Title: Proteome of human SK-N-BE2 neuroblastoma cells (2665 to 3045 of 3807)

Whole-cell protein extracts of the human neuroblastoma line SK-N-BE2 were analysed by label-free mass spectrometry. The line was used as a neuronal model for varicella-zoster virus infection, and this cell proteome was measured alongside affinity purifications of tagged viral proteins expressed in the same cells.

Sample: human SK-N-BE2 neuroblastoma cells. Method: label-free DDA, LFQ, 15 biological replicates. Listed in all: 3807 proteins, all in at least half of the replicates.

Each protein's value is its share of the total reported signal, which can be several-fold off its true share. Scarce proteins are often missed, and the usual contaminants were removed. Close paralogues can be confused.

gene name	accession	share (ppm)
IMP3	Q9NV31	17
CD44	P16070	16
NRBP1	Q9UHY1	16
HIRA	P54198	16
AGAP3	Q96P47	16
BABAM2	Q9NXR7	16
UBR7	Q8N806	16
MTA3	Q9BTC8	16
TXN2	Q99757	16
SEC23IP	Q9Y6Y8	16
AARS2	Q5JTZ9	16
CHD1	O14646	16
NHERF1	O14745	16
RBM20	Q5T481	16
CORO1A	P31146	16
DHX16	O60231	16
ECSIT	Q9BQ95	16
PSMG2	Q969U7	16
CCNT1	O60563	16
MORC2	Q9Y6X9	16
CHAF1A	Q13111	16
SEC24B	O95487	16
YY1	P25490	16
GRWD1	Q9BQ67	16
POGLUT3	Q7Z4H8	16
GALNT2	Q10471	16
NME3	Q13232	16
CCDC25	Q86WR0	16
MAPRE2	Q15555	16
GTF2E2	P29084	16
LIG1	P18858	16
ASPH	Q12797	16
MGA	Q8IWI9	16
APEH	P13798	16
NDUFC2/NDUFC2-KCTD14	O95298	16
SLC1A5	Q15758	16
EIF1AD	Q8N9N8	16
REXO4	Q9GZR2	16
DERL1	Q9BUN8	16
HM13	Q8TCT9	16
JUP	P14923	16
UBL5	Q9BZL1	16
ACTR10	Q9NZ32	16
NCAM2	O15394	16
INTS7	Q9NVH2	16
DMAP1	Q9NPF5	16
KCMF1	Q9P0J7	16
MRPS6	P82932	15
NT5C	Q8TCD5	15
UBE2S	Q16763	15
EHMT2	Q96KQ7	15
PIGS	Q96S52	15
CMAS	Q8NFW8	15
HEBP2	Q9Y5Z4	15
FAM162A	Q96A26	15
CAPN2	P17655	15
OSBPL9	Q96SU4	15
DHCR7	Q9UBM7	15
POLRMT	O00411	15
GTF2B	Q00403	15
EXOSC5	Q9NQT4	15
UBQLN2	Q9UHD9	15
KPNA3	O00505	15
ZNF280C	Q8ND82	15
TWIST1/TWIST2	Q15672	15
ALKBH2	Q6NS38	15
GBF1	Q92538	15
RRP9	O43818	15
WDR44	Q5JSH3	15
CAMSAP2	Q08AD1	15
MED1	Q15648	15
ANXA7	P20073	15
TK1	P04183	15
SQLE	Q14534	15
FAR1	Q8WVX9	15
ZC3HC1	Q86WB0	15
CHEK1	O14757	15
CASP3	P42574	15
HDAC1	Q13547	15
SLC35A4	L0R6Q1	15
RPS6KA3	P51812	15
CREB1	P16220	15
RAB3GAP1	Q15042	15
ZNRD2	O60232	15
GOLPH3	Q9H4A6	15
BMI1	P35226	15
ZC3H13	Q5T200	15
ARHGEF7	Q14155	15
NSUN5	Q96P11	15
LIMD2	Q9BT23	14
SAP30	O75446	14
GET4	Q7L5D6	14
OSBPL3	Q9H4L5	14
NECTIN1	Q15223	14
ELOVL1	Q9BW60	14
WDR89	Q96FK6	14
NR2C2AP	Q86WQ0	14
POLR1F	Q3B726	14
PNKD	Q8N490	14
SUPT4H1	P63272	14
PITPNA	Q00169	14
EMC2	Q15006	14
PHF21A	Q96BD5	14
PTGR2	Q8N8N7	14
QTRT2	Q9H974	14
ARL8B	Q9NVJ2	14
CDC23	Q9UJX2	14
MOB1A/MOB1B	Q9H8S9	14
ODR4	Q5SWX8	14
ABCC1	P33527	14
ACBD6	Q9BR61	14
SDC1	P18827	14
PRR3	P79522	14
SPC24	Q8NBT2	14
KNTC1	P50748	14
UBE2G1	P62253	14
TXNL4A	P83876	14
MAX	P61244	14
MED12	Q93074	14
ERAL1	O75616	14
NDUFB1	O75438	14
AGPAT5	Q9NUQ2	14
PPIG	Q13427	14
COX6B1	P14854	14
ARL1	P40616	14
STRN3	Q13033	14
ZMYM2	Q9UBW7	14
ME1	P48163	14
PHF2	O75151	14
RPE/RPEL1	Q96AT9	14
XRCC1	P18887	14
TIMM23/TIMM23B	O14925	14
TM9SF2	Q99805	14
RAP1A	P62834	14
NFYA	P23511	14
USP15	Q9Y4E8	14
USP11	P51784	14
PMM2	O15305	14
ABLIM1	O14639	14
MRPS14	O60783	14
DDR2	Q16832	14
NAF1	Q96HR8	14
SYAP1	Q96A49	14
DCTN5	Q9BTE1	13
CNTFR	P26992	13
TFB1M	Q8WVM0	13
PTGR1	Q14914	13
PRIM2	P49643	13
VAC14	Q08AM6	13
EPN3	Q9H201	13
SLC6A15	Q9H2J7	13
ATG3	Q9NT62	13
MRPL27	Q9P0M9	13
WDR47	O94967	13
AKT1	P31749	13
MGMT	P16455	13
SRC	P12931	13
SEZ6L2	Q6UXD5	13
TIMELESS	Q9UNS1	13
PPP4C	P60510	13
HERC4	Q5GLZ8	13
PRRC2B	Q5JSZ5	13
BCL11A	Q9H165	13
TTYH3	Q9C0H2	13
PSMD12	O00232	13
MCAT	Q8IVS2	13
HEXB	P07686	13
NADK2	Q4G0N4	13
KIF23	Q02241	13
SIGMAR1	Q99720	13
UTP25	Q68CQ4	13
CDC34	P49427	13
CHCHD4	Q8N4Q1	13
NRP2	O60462	13
AAMDC	Q9H7C9	13
CAST	P20810	13
LAMB1	P07942	13
DDX28	Q9NUL7	13
PIK3R1	P27986	13
PPWD1	Q96BP3	13
SINHCAF	Q9NP50	13
GMPR2	Q9P2T1	13
NCOR1	O75376	13
MTCL2	O94964	13
AKAP17A	Q02040	13
GID8	Q9NWU2	13
MAGED2	Q9UNF1	13
NELFCD	Q8IXH7	13
RHOT1	Q8IXI2	13
ISL1	P61371	13
BDH2	Q9BUT1	13
CDS2	O95674	13
DLG1	Q12959	13
INTS4	Q96HW7	13
RSRC2	Q7L4I2	13
PURB	Q96QR8	13
MLF2	Q15773	13
L2HGDH	Q9H9P8	13
ATPAF1	Q5TC12	13
SDF4	Q9BRK5	13
CNOT11	Q9UKZ1	13
ASRGL1	Q7L266	12
CYFIP2	Q96F07	12
PTPN9	P43378	12
MINPP1	Q9UNW1	12
TTN	Q8WZ42	12
ARFGAP1	Q8N6T3	12
GAL	P22466	12
ARRB2	P32121	12
COX7A2L	O14548	12
GPATCH8	Q9UKJ3	12
LLGL1	Q15334	12
AFG2A	Q8NB90	12
NME4	O00746	12
ELOA	Q14241	12
DNAJC6	O75061	12
MSI1	O43347	12
NOL8	Q76FK4	12
CRYZL1	O95825	12
UBE2Q1	Q7Z7E8	12
PALS2	Q9NZW5	12
TACC2	O95359	12
PNPO	Q9NVS9	12
EIF4E2	O60573	12
KCNAB2	Q13303	12
PCGF2	P35227	12
PPOX	P50336	12
CHMP5	Q9NZZ3	12
PSMG3	Q9BT73	12
MED14	O60244	12
TRAPPC3	O43617	12
ANKHD1	Q8IWZ3	12
ACTR1B	P42025	12
TRMT61A	Q96FX7	12
NUDCD3	Q8IVD9	12
RGS10	O43665	12
TMOD3	Q9NYL9	12
TRNT1	Q96Q11	12
RRP36	Q96EU6	12
MPHOSPH6	Q99547	12
DDX20	Q9UHI6	12
NUP37	Q8NFH4	12
RABL3	Q5HYI8	12
WDR4	P57081	12
MCFD2	Q8NI22	12
CWC22	Q9HCG8	12
SAR1B	Q9Y6B6	12
M6PR	P20645	12
GINS4	Q9BRT9	12
ARHGEF12	Q9NZN5	12
VPS11	Q9H270	12
PTS	Q03393	12
ABHD11	Q8NFV4	12
ZNF687	Q8N1G0	12
SH3GLB1	Q9Y371	12
LRRC57	Q8N9N7	12
XRCC4	Q13426	12
ORC3	Q9UBD5	12
NDRG4	Q9ULP0	12
ARID4B	Q4LE39	12
GTPBP6	O43824	12
SPC25	Q9HBM1	12
NT5DC3	Q86UY8	12
RAB13	P51153	12
GSTZ1	O43708	12
CHMP7	Q8WUX9	12
CUEDC2	Q9H467	12
ENPP2	Q13822	12
SAMD1	Q6SPF0	12
POGLUT2	Q6UW63	12
UPF2	Q9HAU5	11
HLA-A	P04439	11
CROCC	Q5TZA2	11
INTS9	Q9NV88	11
GPD1L	Q8N335	11
UAP1L1	Q3KQV9	11
RAB3C	Q96E17	11
RYBP	Q8N488	11
RAB33A	Q14088	11
BUD23	O43709	11
COMT	P21964	11
ISCA1	Q9BUE6	11
RAB5B	P61020	11
BRD1	O95696	11
SMAD9	O15198	11
PEG10	Q86TG7	11
RBMX2	Q9Y388	11
CIZ1	Q9ULV3	11
PAK1	Q13153	11
TOR1AIP2	Q8NFQ8	11
REPS1	Q96D71	11
MMS19	Q96T76	11
DAXX	Q9UER7	11
NMD3	Q96D46	11
PBDC1	Q9BVG4	11
AFF4	Q9UHB7	11
PGM2L1	Q6PCE3	11
CERS6	Q6ZMG9	11
PPP1R2/PPP1R2B	P41236	11
UFC1	Q9Y3C8	11
ABCF3	Q9NUQ8	11
TMX3	Q96JJ7	11
CHGB	P05060	11
CLVS2	Q5SYC1	11
TWF2	Q6IBS0	11
LACTB2	Q53H82	11
PARN	O95453	11
HSPBP1	Q9NZL4	11
SARS2	Q9NP81	11
GSTK1	Q9Y2Q3	11
YTHDF1	Q9BYJ9	11
ARL6IP4	Q66PJ3	11
PRKAG1	P54619	11
NFS1	Q9Y697	11
ZNF830	Q96NB3	11
KEAP1	Q14145	11
CLASRP	Q8N2M8	11
IDH3G	P51553	11
NQO1	P15559	11
WASL	O00401	11
PARD3	Q8TEW0	11
URB1	O60287	11
PIP4K2B	P78356	11
M0QYT0	M0QYT0	11
STAG1	Q8WVM7	11
RPL26L1	Q9UNX3	11
ABHD12	Q8N2K0	11
PODXL2	Q9NZ53	11
DCK	P27707	11
RPL36AL	Q969Q0	11
ABCB6	Q9NP58	11
LEMD3	Q9Y2U8	11
PTBP3	O95758	11
ALDH6A1	Q02252	11
MAP1S	Q66K74	11
RCOR2	Q8IZ40	10
DNAJB6	O75190	10
STX12	Q86Y82	10
BCL2L13	Q9BXK5	10
SLC35B2	Q8TB61	10
POMK	Q9H5K3	10
PCCB	P05166	10
SNX4	O95219	10
MRPS24	Q96EL2	10
DPP9	Q86TI2	10
ALDH4A1	P30038	10
UBE4A	Q14139	10
PLEC	Q15149	10
C11orf54	Q9H0W9	10
ALDH1L1	O75891	10
TM9SF3	Q9HD45	10
LNPEP	Q9UIQ6	10
SELENOI	Q9C0D9	10
ABRAXAS2	Q15018	10
C17orf75	Q9HAS0	10
CBX2	Q14781	10
HK2	P52789	10
SOAT1	P35610	10
POLR3B	Q9NW08	10
NHSL2	Q5HYW2	10
SPRYD4	Q8WW59	10
HMOX2	P30519	10
PUM2	Q8TB72	10
ALG2	Q9H553	10
EMILIN1	Q9Y6C2	10
EFL1	Q7Z2Z2	10
PLS3	P13797	10
PPP2R5C	Q13362	10
SETD7	Q8WTS6	9.9
TMEM126A	Q9H061	9.9
MLLT1	Q03111	9.9
FAM114A2	Q9NRY5	9.9
GAK	O14976	9.9
SLC25A12	O75746	9.9
SEC61A1	P61619	9.9
LSAMP	Q13449	9.9
TCEAL4	Q96EI5	9.8
ATG4B	Q9Y4P1	9.8
GOSR2	O14653	9.8
CUX1	P39880	9.8
CIAO2B	Q9Y3D0	9.8